## Omeprazole sulfide 5-carboxylic acid

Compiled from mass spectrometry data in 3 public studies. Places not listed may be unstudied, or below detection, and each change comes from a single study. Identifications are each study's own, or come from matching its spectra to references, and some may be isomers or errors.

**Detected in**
urine (Homo sapiens): 1 study
stool (Homo sapiens with Rattus norvegicus): 1 study
river water (microbial community): 1 study